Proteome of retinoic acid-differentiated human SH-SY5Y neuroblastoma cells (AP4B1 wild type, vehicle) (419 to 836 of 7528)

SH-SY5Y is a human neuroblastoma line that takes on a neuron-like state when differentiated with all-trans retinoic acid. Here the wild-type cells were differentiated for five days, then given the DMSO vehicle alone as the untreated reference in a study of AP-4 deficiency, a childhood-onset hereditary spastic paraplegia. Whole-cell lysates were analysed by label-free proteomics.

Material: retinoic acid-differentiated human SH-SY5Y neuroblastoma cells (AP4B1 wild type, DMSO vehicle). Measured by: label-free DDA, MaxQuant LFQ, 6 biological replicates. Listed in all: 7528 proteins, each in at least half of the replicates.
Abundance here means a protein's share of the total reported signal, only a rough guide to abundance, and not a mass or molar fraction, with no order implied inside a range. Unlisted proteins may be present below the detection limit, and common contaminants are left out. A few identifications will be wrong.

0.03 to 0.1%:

| Gene | Name |
| --- | --- |
| ACAT1 | Acetyl-CoA acetyltransferase, mitochondrial |
| ACAT2 | Acetyl-CoA acetyltransferase, cytosolic |
| ACTN4 | Alpha-actinin-4 |
| ACTR1A | Alpha-centractin |
| ACTR2 | Actin-related protein 2 |
| ACTR3 | Actin-related protein 3 |
| AHSA1 | Activator of 90 kDa heat shock protein ATPase homolog 1 |
| ALDH2 | Aldehyde dehydrogenase, mitochondrial |
| ANXA5 | Annexin A5 |
| ARPC2 | Actin-related protein 2/3 complex subunit 2 |
| ARPC3 | Actin-related protein 2/3 complex subunit 3 |
| ARPC4 | Actin-related protein 2/3 complex subunit 4 |
| ATP5MK | ATP synthase F(0) complex subunit k, mitochondrial |
| BCAP31 | B-cell receptor-associated protein 31 |
| BLVRA | Biliverdin reductase A |
| BOLA2 | BolA-like protein 2 |
| BTF3 | Transcription factor BTF3 |
| CAMK4 | Calcium/calmodulin-dependent protein kinase type IV |
| CAND1 | Cullin-associated NEDD8-dissociated protein 1 |
| CAPZA1 | F-actin-capping protein subunit alpha-1 |
| CAPZB | F-actin-capping protein subunit beta |
| CBX3 | Chromobox protein homolog 3 |
| CDC37 | Hsp90 co-chaperone Cdc37 |
| CHGB | Secretogranin-1 |
| CHMP5 | Charged multivesicular body protein 5 |
| CIRBP | Cold-inducible RNA-binding protein |
| CKAP4 | Cytoskeleton-associated protein 4 |
| CNN3 | Calponin-3 |
| COX5B | Cytochrome c oxidase subunit 5B, mitochondrial |
| CS | Citrate synthase, mitochondrial |
| CYB5B | Cytochrome b5 type B |
| DDOST | Dolichyl-diphosphooligosaccharide--protein glycosyltransferase 48 kDa subunit |
| DDX1 | ATP-dependent RNA helicase DDX1 |
| DDX17 | Probable ATP-dependent RNA helicase DDX17 |
| DEK | Protein DEK |
| DLD | Dihydrolipoyl dehydrogenase, mitochondrial |
| DPYSL4 | Dihydropyrimidinase-related protein 4 |
| ECH1 | Delta(3,5)-Delta(2,4)-dienoyl-CoA isomerase, mitochondrial |
| EEF1B2 | Elongation factor 1-beta |
| EFS | Embryonal Fyn-associated substrate |
| EFTUD2 | 116 kDa U5 small nuclear ribonucleoprotein component |
| EPRS1 | Bifunctional glutamate/proline--tRNA ligase |
| ERP29 | Endoplasmic reticulum resident protein 29 |
| ESD | S-formylglutathione hydrolase |
| EWSR1 | RNA-binding protein EWS |
| FAU | Ubiquitin-like FUBI-ribosomal protein eS30 fusion protein |
| FBL | rRNA 2'-O-methyltransferase fibrillarin |
| FEN1 | Flap endonuclease 1 |
| FUS | RNA-binding protein FUS |
| GARS1 | Glycine--tRNA ligase |
| GART | Trifunctional purine biosynthetic protein adenosine-3 |
| GLO1 | Lactoylglutathione lyase |
| GLUD1 | Glutamate dehydrogenase 1, mitochondrial |
| GNG2 | Guanine nucleotide-binding protein G(I)/G(S)/G(O) subunit gamma-2 |
| GNG8 | Guanine nucleotide-binding protein G(I)/G(S)/G(O) subunit gamma-8 |
| GSTO1 | Glutathione S-transferase omega-1 |
| H2AC21 | Histone H2A type 2-B |
| HACD3 | Very-long-chain (3R)-3-hydroxyacyl-CoA dehydratase 3 |
| HK1 | Hexokinase-1 |
| HMGA1 | High mobility group protein HMG-I/HMG-Y |
| HNRNPF | Heterogeneous nuclear ribonucleoprotein F |
| HNRNPUL1 | Heterogeneous nuclear ribonucleoprotein U-like protein 1 |
| HP1BP3 | Heterochromatin protein 1-binding protein 3 |
| IMPDH2 | Inosine-5'-monophosphate dehydrogenase 2 |
| IPO5 | Importin-5 |
| IPO9 | Importin-9 |
| LSM2 | U6 snRNA-associated Sm-like protein LSm2 |
| MYL6 | Myosin light polypeptide 6 |
| MYO1C | Unconventional myosin-Ic |
| NAP1L1 | Nucleosome assembly protein 1-like 1 |
| NEFM | Neurofilament medium polypeptide |
| NIPSNAP1 | Protein NipSnap homolog 1 |
| NOP56 | Nucleolar protein 56 |
| NPEPPS | Puromycin-sensitive aminopeptidase |
| NUCB1 | Nucleobindin-1 |
| PA2G4 | Proliferation-associated protein 2G4 |
| PABPC1/PABPC3 | Polyadenylate-binding protein 1 |
| PABPN1 | Polyadenylate-binding protein 2 |
| PAFAH1B1 | Platelet-activating factor acetylhydrolase IB subunit beta |
| PCNA | Proliferating cell nuclear antigen |
| PDAP1 | 28 kDa heat- and acid-stable phosphoprotein |
| PEPD | Xaa-Pro dipeptidase |
| PFKP | ATP-dependent 6-phosphofructokinase, platelet type |
| PGLS | 6-phosphogluconolactonase |
| PPP1R14B | Protein phosphatase 1 regulatory subunit 14B |
| PRKDC | DNA-dependent protein kinase catalytic subunit |
| PRMT1 | Protein arginine N-methyltransferase 1 |
| PSAP | Prosaposin |
| PSMA1 | Proteasome subunit alpha type-1 |
| PSMA2 | Proteasome subunit alpha type-2 |
| PSMA3 | Proteasome subunit alpha type-3 |
| PSMA6 | Proteasome subunit alpha type-6 |
| PSMB6 | Proteasome subunit beta type-6 |
| PSMB7 | Proteasome subunit beta type-7 |
| PSMC2 | 26S proteasome regulatory subunit 7 |
| PSMD11 | 26S proteasome non-ATPase regulatory subunit 11 |
| PSMD13 | 26S proteasome non-ATPase regulatory subunit 13 |
| PSMD14 | 26S proteasome non-ATPase regulatory subunit 14 |
| PSMD7 | 26S proteasome non-ATPase regulatory subunit 7 |
| PSME2 | Proteasome activator complex subunit 2 |
| QPRT | Nicotinate-nucleotide pyrophosphorylase [carboxylating] |
| RAB11B | Ras-related protein Rab-11B |
| RAB1A | Ras-related protein Rab-1A |
| RAB5C | Ras-related protein Rab-5C |
| RAB7A | Ras-related protein Rab-7a |
| RAD23B | UV excision repair protein RAD23 homolog B |
| RALGAPB | Ral GTPase-activating protein subunit beta |
| RBBP4 | Histone-binding protein RBBP4 |
| RCN2 | Reticulocalbin-2 |
| RPL10 | Large ribosomal subunit protein uL16 |
| RPL19 | Large ribosomal subunit protein eL19 |
| RPL24 | Large ribosomal subunit protein eL24 |
| RPL36A | Large ribosomal subunit protein eL42 |
| RPL38 | Large ribosomal subunit protein eL38 |
| RPL8 | Large ribosomal subunit protein uL2 |
| RPN1 | Dolichyl-diphosphooligosaccharide--protein glycosyltransferase subunit 1 |
| RPS21 | Small ribosomal subunit protein eS21 |
| RPS23 | Small ribosomal subunit protein uS12 |
| RPS28 | Small ribosomal subunit protein eS28 |
| RTCB | RNA-splicing ligase RtcB homolog |
| RTN4 | Reticulon-4 |
| RUVBL1 | RuvB-like 1 |
| SAR1A | Small COPII coat GTPase SAR1A |
| SARNP | SAP domain-containing ribonucleoprotein |
| SCG3 | Secretogranin-3 |
| SEC31A | Protein transport protein Sec31A |
| SEC61A1 | Protein transport protein Sec61 subunit alpha isoform 1 |
| SKP1 | S-phase kinase-associated protein 1 |
| SLC25A11 | Mitochondrial 2-oxoglutarate/malate carrier protein |
| SLC25A24 | Mitochondrial adenyl nucleotide antiporter SLC25A24 |
| SND1 | Staphylococcal nuclease domain-containing protein 1 |
| SNRNP70 | U1 small nuclear ribonucleoprotein 70 kDa |
| SNRPA | U1 small nuclear ribonucleoprotein A |
| SNRPD2 | Small nuclear ribonucleoprotein Sm D2 |
| SNU13 | NHP2-like protein 1 |
| SRSF4 | Serine/arginine-rich splicing factor 4 |
| SRSF7 | Serine/arginine-rich splicing factor 7 |
| SSRP1 | FACT complex subunit SSRP1 |
| STOML2 | Stomatin-like protein 2, mitochondrial |
| SUGP2 | SURP and G-patch domain-containing protein 2 |
| SUPT16H | FACT complex subunit SPT16 |
| TALDO1 | Transaldolase |
| TARDBP | TAR DNA-binding protein 43 |
| TBCB | Tubulin-folding cofactor B |
| TLN1 | Talin-1 |
| TOMM20 | Mitochondrial import receptor subunit TOM20 homolog |
| TOMM6 | Mitochondrial import receptor subunit TOM6 homolog |
| TUFM | Elongation factor Tu, mitochondrial |
| TXNDC17 | Thioredoxin domain-containing protein 17 |
| UBE2D3/UBE2D2 | Ubiquitin-conjugating enzyme E2 D3 |
| UBE2I | SUMO-conjugating enzyme UBC9 |
| UGGT1 | UDP-glucose:glycoprotein glucosyltransferase 1 |
| UQCRC2 | Cytochrome b-c1 complex subunit 2, mitochondrial |
| USP5 | Ubiquitin carboxyl-terminal hydrolase 5 |
| VDAC3 | Non-selective voltage-gated ion channel VDAC3 |
| WARS1 | Tryptophan--tRNA ligase, cytoplasmic |
| WDR1 | WD repeat-containing protein 1 |
| XPNPEP1 | Xaa-Pro aminopeptidase 1 |
| ZNF512 | Zinc finger protein 512 |

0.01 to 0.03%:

| Symbol | Description |
| --- | --- |
| AARS1 | Alanine--tRNA ligase, cytoplasmic |
| ABCB1 | ATP-dependent translocase ABCB1 |
| ADD1 | Alpha-adducin |
| ADD3 | Gamma-adducin |
| AK2 | Adenylate kinase 2, mitochondrial |
| ALCAM | CD166 antigen |
| ALDH9A1 | 4-trimethylaminobutyraldehyde dehydrogenase |
| ANXA2/ANXA2P2 | Annexin A2 |
| ANXA6 | Annexin A6 |
| AP1B1 | AP-1 complex subunit beta-1 |
| AP2A2 | AP-2 complex subunit alpha-2 |
| AP2B1 | AP-2 complex subunit beta |
| APPL2 | DCC-interacting protein 13-beta |
| APRT | Adenine phosphoribosyltransferase |
| ARID2 | AT-rich interactive domain-containing protein 2 |
| ARL8A | ADP-ribosylation factor-like protein 8A |
| ARPC1A | Actin-related protein 2/3 complex subunit 1A |
| ARPC5 | Actin-related protein 2/3 complex subunit 5 |
| ATIC | Bifunctional purine biosynthesis protein ATIC |
| ATOX1 | Copper transport protein ATOX1 |
| ATP2A2 | Sarcoplasmic/endoplasmic reticulum calcium ATPase 2 |
| ATP5IF1 | ATPase inhibitor, mitochondrial |
| ATP5MG | ATP synthase F(0) complex subunit g, mitochondrial |
| ATP5PF | ATP synthase peripheral stalk subunit F6, mitochondrial |
| ATP5PO | ATP synthase peripheral stalk subunit OSCP, mitochondrial |
| ATP6V1A | V-type proton ATPase catalytic subunit A |
| ATXN10 | Ataxin-10 |
| BUB3 | Mitotic checkpoint protein BUB3 |
| BZW1 | eIF5-mimic protein 2 |
| C9orf78 | Splicing factor C9orf78 |
| CAPRIN1 | Caprin-1 |
| CAPZA2 | F-actin-capping protein subunit alpha-2 |
| CCAR2 | Cell cycle and apoptosis regulator protein 2 |
| CDK6 | Cyclin-dependent kinase 6 |
| CDV3 | Protein CDV3 homolog |
| CEP170 | Centrosomal protein of 170 kDa |
| CHCHD3 | MICOS complex subunit MIC19 |
| CHGA | Chromogranin-A |
| CLIC4 | Chloride intracellular channel protein 4 |
| CLTA | Clathrin light chain A |
| CNPY2 | Protein canopy homolog 2 |
| COPA | Coatomer subunit alpha |
| COPB2 | Coatomer subunit beta' |
| COPZ1 | Coatomer subunit zeta-1 |
| CORO1C | Coronin-1C |
| COX4I1 | Cytochrome c oxidase subunit 4 isoform 1, mitochondrial |
| COX5A | Cytochrome c oxidase subunit 5A, mitochondrial |
| CPNE3 | Copine-3 |
| CSTB | Cystatin-B |
| CTBP2 | C-terminal-binding protein 2 |
| CTNNA1 | Catenin alpha-1 |
| CTNND1 | Catenin delta-1 |
| CTSD | Cathepsin D |
| CTTN | Src substrate cortactin |
| CYRIB | CYFIP-related Rac1 interactor B |
| DARS1 | Aspartate--tRNA ligase, cytoplasmic |
| DBI | Acyl-CoA-binding protein |
| DBNL | Drebrin-like protein |
| DCX | Neuronal migration protein doublecortin |
| DDT/DDTL | D-dopachrome decarboxylase |
| DDX39A | ATP-dependent RNA helicase DDX39A |
| DDX6 | Probable ATP-dependent RNA helicase DDX6 |
| DHRS7 | Dehydrogenase/reductase SDR family member 7 |
| DLST | Dihydrolipoyllysine-residue succinyltransferase component of 2-oxoglutarate dehydrogenase complex, mitochondrial |
| DNAJA2 | DnaJ homolog subfamily A member 2 |
| DNAJC9 | DnaJ homolog subfamily C member 9 |
| DSTN | Destrin |
| DYNLRB1 | Dynein light chain roadblock-type 1 |
| ECHS1 | Enoyl-CoA hydratase, mitochondrial |
| ECI1 | Enoyl-CoA delta isomerase 1, mitochondrial |
| EIF1AX/EIF1AY | Eukaryotic translation initiation factor 1A, X-chromosomal |
| EIF3C/EIF3CL | Eukaryotic translation initiation factor 3 subunit C |
| EIF3I | Eukaryotic translation initiation factor 3 subunit I |
| EIF3J | Eukaryotic translation initiation factor 3 subunit J |
| EIF3M | Eukaryotic translation initiation factor 3 subunit M |
| EIF4A3 | Eukaryotic initiation factor 4A-III |
| EIF6 | Eukaryotic translation initiation factor 6 |
| ELOB | Elongin-B |
| EML4 | Echinoderm microtubule-associated protein-like 4 |
| EZR | Ezrin |
| FERMT2 | Fermitin family homolog 2 |
| FH | Fumarate hydratase, mitochondrial |
| FKBP3 | Peptidyl-prolyl cis-trans isomerase FKBP3 |
| FLNA | Filamin-A |
| FMC1/LUC7L2 | Protein FMC1 homolog |
| G3BP1 | Ras GTPase-activating protein-binding protein 1 |
| G6PD | Glucose-6-phosphate 1-dehydrogenase |
| GABARAPL2 | Gamma-aminobutyric acid receptor-associated protein-like 2 |
| GBA1 | Lysosomal acid glucosylceramidase |
| GDAP1 | Ganglioside-induced differentiation-associated protein 1 |
| GGCT | Gamma-glutamylcyclotransferase |
| GLOD4 | Glyoxalase domain-containing protein 4 |
| GMFB | Glia maturation factor beta |
| GNAI2 | Guanine nucleotide-binding protein G(i) subunit alpha-2 |
| GNAI3 | Guanine nucleotide-binding protein G(i) subunit alpha-3 |
| GOT2 | Aspartate aminotransferase, mitochondrial |
| GSPT1 | Eukaryotic peptide chain release factor GTP-binding subunit ERF3A |
| HADH | Hydroxyacyl-coenzyme A dehydrogenase, mitochondrial |
| HARS1 | Histidine--tRNA ligase, cytoplasmic |
| HCFC1 | Host cell factor 1 |
| HDGFL2 | Hepatoma-derived growth factor-related protein 2 |
| IGF2BP3 | Insulin-like growth factor 2 mRNA-binding protein 3 |
| IMPA1 | Inositol monophosphatase 1 |
| INPP1 | Inositol polyphosphate 1-phosphatase |
| ITGB1 | Integrin beta-1 |
| JPT1 | Jupiter microtubule associated homolog 1 |
| KIF5C | Kinesin heavy chain isoform 5C |
| KLC1 | Kinesin light chain 1 |
| KLC2 | Kinesin light chain 2 |
| KPNA2 | Importin subunit alpha-1 |
| KTN1 | Kinectin |
| LAMP1 | Lysosome-associated membrane glycoprotein 1 |
| LASP1 | LIM and SH3 domain protein 1 |
| LMAN1 | Protein ERGIC-53 |
| LMNB2 | Lamin-B2 |
| LSM3 | U6 snRNA-associated Sm-like protein LSm3 |
| LSM7 | U6 snRNA-associated Sm-like protein LSm7 |
| LSM8 | U6 snRNA-associated Sm-like protein LSm8 |
| LTA4H | Leukotriene A-4 hydrolase |
| MAGOH | Protein mago nashi homolog |
| MAP1LC3B/MAP1LC3B2 | Microtubule-associated protein 1 light chain 3 beta |
| MAP2 | Microtubule-associated protein 2 |
| MAPK1IP1L | MAPK-interacting and spindle-stabilizing protein-like |
| MAPT | Microtubule-associated protein tau |
| MAT2A | S-adenosylmethionine synthase isoform type-2 |
| MCFD2 | Multiple coagulation factor deficiency protein 2 |
| MCM2 | DNA replication licensing factor MCM2 |
| MCM4 | DNA replication licensing factor MCM4 |
| MCM5 | DNA replication licensing factor MCM5 |
| MEX3D | RNA-binding protein MEX3D |
| MRPL12 | Large ribosomal subunit protein bL12m |
| MSH6 | DNA mismatch repair protein Msh6 |
| MTHFD1 | C-1-tetrahydrofolate synthase, cytoplasmic |
| MYBBP1A | Myb-binding protein 1A |
| MYDGF | Myeloid-derived growth factor |
| NAP1L4 | Nucleosome assembly protein 1-like 4 |
| NARS1 | Asparagine--tRNA ligase, cytoplasmic |
| NAXE | NAD(P)H-hydrate epimerase |
| NDUFA10 | NADH dehydrogenase [ubiquinone] 1 alpha subcomplex subunit 10, mitochondrial |
| NDUFB10 | NADH dehydrogenase [ubiquinone] 1 beta subcomplex subunit 10 |
| NKRF | NF-kappa-B-repressing factor |
| NNT | NAD(P) transhydrogenase, mitochondrial |
| NOVA2 | RNA-binding protein Nova-2 |
| NPC2 | NPC intracellular cholesterol transporter 2 |
| NSDHL | Sterol-4-alpha-carboxylate 3-dehydrogenase, decarboxylating |
| NSFL1C | NSFL1 cofactor p47 |
| NUDT21 | Cleavage and polyadenylation specificity factor subunit 5 |
| NUMA1 | Nuclear mitotic apparatus protein 1 |
| OLA1 | Obg-like ATPase 1 |
| OTUB1 | Ubiquitin thioesterase OTUB1 |
| PAPSS1 | Bifunctional 3'-phosphoadenosine 5'-phosphosulfate synthase 1 |
| PDGFRB | Platelet-derived growth factor receptor beta |
| PDHB | Pyruvate dehydrogenase E1 component subunit beta, mitochondrial |
| PEA15 | Astrocytic phosphoprotein PEA-15 |
| PFDN2 | Prefoldin subunit 2 |
| PFDN5 | Prefoldin subunit 5 |
| PFDN6 | Prefoldin subunit 6 |
| PGM1 | Phosphoglucomutase-1 |
| PGRMC1 | Membrane-associated progesterone receptor component 1 |
| PITPNB | Phosphatidylinositol transfer protein beta isoform |
| PLXNA1 | Plexin-A1 |
| PPM1G | Protein phosphatase 1G |
| PPP1R12A | Protein phosphatase 1 regulatory subunit 12A |
| PRAF2 | PRA1 family protein 2 |
| PRKAG1 | 5'-AMP-activated protein kinase subunit gamma-1 |
| PRPF8 | Pre-mRNA-processing-splicing factor 8 |
| PRXL2A | Peroxiredoxin-like 2A |
| PSMA4 | Proteasome subunit alpha type-4 |
| PSMB5 | Proteasome subunit beta type-5 |
| PSMC1 | 26S proteasome regulatory subunit 4 |
| PSMC3 | 26S proteasome regulatory subunit 6A |
| PSMC4 | 26S proteasome regulatory subunit 6B |
| PSMC5 | 26S proteasome regulatory subunit 8 |
| PSMC6 | 26S proteasome regulatory subunit 10B |
| PSMD1 | 26S proteasome non-ATPase regulatory subunit 1 |
| PSMD12 | 26S proteasome non-ATPase regulatory subunit 12 |
| PSMD2 | 26S proteasome non-ATPase regulatory subunit 2 |
| PSMD3 | 26S proteasome non-ATPase regulatory subunit 3 |
| PSMD4 | 26S proteasome non-ATPase regulatory subunit 4 |
| PYCR1 | Pyrroline-5-carboxylate reductase 1, mitochondrial |
| QARS1 | Glutamine--tRNA ligase |
| RAB14 | Ras-related protein Rab-14 |
| RAB2A | Ras-related protein Rab-2A |
| RAP1B/RAP1BL | Ras-related protein Rap-1b |
| RARS1 | Arginine--tRNA ligase, cytoplasmic |
| RBM14 | RNA-binding protein 14 |
| RBM8A | RNA-binding protein 8A |
| RCC2 | Protein RCC2 |
| RDX | Radixin |
| RFC2 | Replication factor C subunit 2 |
| RFX5 | DNA-binding protein RFX5 |
| RHOC | Rho-related GTP-binding protein RhoC |
| RNH1 | Ribonuclease inhibitor |
| RPA1 | Replication protein A 70 kDa DNA-binding subunit |
| RPA2 | Replication protein A 32 kDa subunit |
| RPL35A | Large ribosomal subunit protein eL33 |
| RPL36 | Large ribosomal subunit protein eL36 |
| RPS15 | Small ribosomal subunit protein uS19 |
| RPS27L | Ribosomal protein eS27-like |
| RSL1D1 | Ribosomal L1 domain-containing protein 1 |
| RTRAF | RNA transcription, translation and transport factor protein |
| SAE1 | SUMO-activating enzyme subunit 1 |
| SAFB | Scaffold attachment factor B1 |
| SAMM50 | Sorting and assembly machinery component 50 homolog |
| SAP18 | Histone deacetylase complex subunit SAP18 |
| SARS1 | Serine--tRNA ligase, cytoplasmic |
| SCARB2 | Lysosome membrane protein 2 |
| SCG2 | Secretogranin-2 |
| SCRN1 | Secernin-1 |
| SEC13 | Protein SEC13 homolog |
| SEC22B | Vesicle-trafficking protein SEC22b |
| SF3A1 | Splicing factor 3A subunit 1 |
| SF3B1 | Splicing factor 3B subunit 1 |
| SF3B2 | Splicing factor 3B subunit 2 |
| SF3B3 | Splicing factor 3B subunit 3 |
| SGTA | Small glutamine-rich tetratricopeptide repeat-containing protein alpha |
| SIRT2 | NAD-dependent protein deacetylase sirtuin-2 |
| SLC25A13 | Electrogenic aspartate/glutamate antiporter SLC25A13, mitochondrial |
| SMARCA5 | SWI/SNF-related matrix-associated actin-dependent regulator of chromatin subfamily A member 5 |
| SMC1A | Structural maintenance of chromosomes protein 1A |
| SMC4 | Structural maintenance of chromosomes protein 4 |
| SMS | Spermine synthase |
| SNRNP200 | U5 small nuclear ribonucleoprotein 200 kDa helicase |
| SNRPB/SNRPN | Small nuclear ribonucleoprotein-associated proteins B and B' |
| SNRPC | U1 small nuclear ribonucleoprotein C |
| SNRPG/SNRPGP15 | Small nuclear ribonucleoprotein G |
| SRSF6 | Serine/arginine-rich splicing factor 6 |
| ST13/ST13P5 | Hsc70-interacting protein |
| STRAP | Serine-threonine kinase receptor-associated protein |
| SURF4 | Surfeit locus protein 4 |
| TAGLN3 | Transgelin-3 |
| TARS1 | Threonine--tRNA ligase 1, cytoplasmic |
| TES | Testin |
| THRAP3 | Thyroid hormone receptor-associated protein 3 |
| TMED10 | Transmembrane emp24 domain-containing protein 10 |
| TMED9 | Transmembrane emp24 domain-containing protein 9 |
| TMPO | Lamina-associated polypeptide 2, isoform alpha |
| TOMM22 | Mitochondrial import receptor subunit TOM22 homolog |
| TOP1 | DNA topoisomerase 1 |
| TPT1 | Translationally-controlled tumor protein |
| TRA2B | Transformer-2 protein homolog beta |
| TSN | Translin |
| TUBA1B | Tubulin alpha-1B chain |
| TXNDC5 | Thioredoxin domain-containing protein 5 |
| U2AF2 | Splicing factor U2AF 65 kDa subunit |
| UBA2 | SUMO-activating enzyme subunit 2 |
| UBAP2L | Ubiquitin-associated protein 2-like |
| UBE2M | NEDD8-conjugating enzyme Ubc12 |
| UBE2V1 | Ubiquitin-conjugating enzyme E2 variant 1 |
| UFM1 | Ubiquitin-fold modifier 1 |
| UQCRC1 | Cytochrome b-c1 complex subunit 1, mitochondrial |
| USP14 | Ubiquitin carboxyl-terminal hydrolase 14 |
| VBP1 | Prefoldin subunit 3 |
| VPS35 | Vacuolar protein sorting-associated protein 35 |
| WASHC4 | WASH complex subunit 4 |
| XPO1 | Exportin-1 |
| YKT6 | Synaptobrevin homolog YKT6 |
| ZEB1 | Zinc finger E-box-binding homeobox 1 |
| ZNF207 | BUB3-interacting and GLEBS motif-containing protein ZNF207 |